== RCE1, NEDD8-conjugating enzyme Ubc12 in Arabidopsis thaliana [Q9SDY5] ==

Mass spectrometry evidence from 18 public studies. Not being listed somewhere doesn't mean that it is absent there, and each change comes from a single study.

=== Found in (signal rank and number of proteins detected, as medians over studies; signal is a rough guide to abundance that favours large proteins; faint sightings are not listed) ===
• seedling: #1400 of 5400 (7 studies, 1100 to 2600)
• root: #1600 of 6600 (5 studies, 1100 to 3000)
• seed: #2000 of 7800 (1 study)
• rosette: #1600 of 4600 (2 studies, 1000 to 2300)
• shoot: #1800 of 5200 (4 studies, 650 to 3600)
• whole plant: #2000 of 4800 (4 studies, 1500 to 2500)

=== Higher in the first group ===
• Arabidopsis thaliana plants; nitrogen starvation vs control with nitrogen, in atg5 knockout: 9.5× (n=4)

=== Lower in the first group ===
• seedlings of Arabidopsis thaliana Col-0; 150 mM NaCl for 2 days vs untreated, in Col-0: 1.6× (n=3)
• Arabidopsis thaliana Col-0 plants; carbon starvation vs control with carbon: 1.8× (n=4)
• Arabidopsis thaliana plants; carbon starvation vs control with carbon, in atg7 knockout: 1.5× (n=4)